# Cdc37l1 – Hsp90 co-chaperone Cdc37-like 1, Rattus norvegicus

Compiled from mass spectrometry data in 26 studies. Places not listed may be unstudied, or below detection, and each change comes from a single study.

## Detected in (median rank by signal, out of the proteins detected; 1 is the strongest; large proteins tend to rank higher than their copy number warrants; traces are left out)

  spermatids  no. 1500 of 4200 (1 study)
  spermatocytes  no. 2100 of 4300 (1 study)
  spinal cord  no. 2800 of 6600 (3 studies, 2400 to 4600)
  heart  no. 2500 of 4600 (5 studies, 2400 to 2800)
  testis  no. 2000 of 2900 (3 studies, 1500 to 2300)
  left ventricle  no. 2800 of 5400 (1 study)
  trigeminal ganglion  no. 2600 of 4800 (1 study)
  cardiomyocytes  no. 2900 of 5500 (1 study)
  cultured neuronal cells  no. 3200 of 6300 (1 study)
  left atrium  no. 3100 of 5600 (1 study)
  frontal cortex  no. 3400 of 6700 (1 study)
  astrocytes  no. 2500 of 3700 (1 study)
  right atrium  no. 3200 of 5700 (1 study)
  hippocampus  no. 3600 of 7300 (2 studies, 2700 to 4500)
  right ventricle  no. 3100 of 5300 (1 study)
  cerebellar white matter  no. 3400 of 4900 (1 study)
  neurointermediate lobe of pituitary  no. 4300 of 7000 (1 study)
  INS-1E cells  no. 5400 of 10000 (1 study)
  heart primordium  no. 4900 of 7200 (1 study)
  primitive heart tube  no. 4900 of 7100 (1 study)
  bone marrow mesenchymal stromal cells  no. 5100 of 7300 (1 study)

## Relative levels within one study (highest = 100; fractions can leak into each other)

  testis 100, lung 41, kidney 13
  fractions of INS-1E cells: cytoplasm 100, whole 25, nucleus 4

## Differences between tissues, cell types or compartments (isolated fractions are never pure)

  Rattus norvegicus INS-1E cells | cytoplasm vs total lysate | 3.1-fold higher (n=3)
  Rattus norvegicus | testis vs liver, both fresh frozen | 1.7-fold higher (n=4)
  Rattus norvegicus | testis vs kidney | 8-fold higher (n=4)

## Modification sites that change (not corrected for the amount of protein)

  S80 phosphorylation (Q5XIC3): differentiated rat L6 myotubes | thapsigargin vs untreated | quantified only in thapsigargin (n=4)
  S86 phosphorylation (Q5XIC3): differentiated rat L6 myotubes | thapsigargin vs untreated | quantified only in thapsigargin (n=4)